**Calponin (CNN1) in Equus caballus [A0A9L0TJJ7]**

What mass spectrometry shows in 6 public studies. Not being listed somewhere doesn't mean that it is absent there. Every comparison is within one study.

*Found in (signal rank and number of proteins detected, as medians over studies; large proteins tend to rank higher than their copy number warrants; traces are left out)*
myofibroblasts	no. 270 of 3200 (1 study)
deep digital flexor tendon	no. 460 of 3900 (1 study)
superficial digital flexor tendon	no. 720 of 4600 (1 study)
left atrium	no. 750 of 3100 (3 studies, 510 to 1600)
endometrium	no. 620 of 2000 (1 study)
common digital extensor tendon	no. 880 of 3800 (1 study)
right ventricle	no. 1100 of 4600 (1 study)
right atrium	no. 1000 of 3900 (2 studies, 750 to 1300)
left ventricle	no. 1300 of 3600 (2 studies, 920 to 1700)

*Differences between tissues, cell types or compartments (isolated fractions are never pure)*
deep digital flexor tendon vs common digital extensor tendon [Equus caballus]: 2.2× higher (n=19)